== DivIVA domain-containing protein (SAOUHSC_01158) in Staphylococcus aureus [Q2FZ83] ==

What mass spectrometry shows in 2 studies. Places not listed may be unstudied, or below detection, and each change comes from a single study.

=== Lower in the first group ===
monensin-resistant mutant 2 vs susceptible parent strain — Staphylococcus aureus USA300 JE2 strains grown in Mueller-Hinton broth — 1.5x (n=2)
monensin-resistant mutant 3 vs susceptible parent strain — Staphylococcus aureus USA300 JE2 strains grown in Mueller-Hinton broth — 1.3x (n=2)
monensin-resistant mutant 4 vs susceptible parent strain — Staphylococcus aureus USA300 JE2 strains grown in Mueller-Hinton broth — 1.4x (n=2)

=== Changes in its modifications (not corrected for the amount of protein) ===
S68 phosphorylation (Q2FZ83): acidic pH 5.5 vs pH 7.4, wild type — Staphylococcus aureus NCTC 8325 cells — 1.6x lower (n=4)
T4 phosphorylation (Q2FZ83): stp deletion vs wild type — Staphylococcus aureus cultures exposed to acidic DMEM — 2.5x lower (n=4)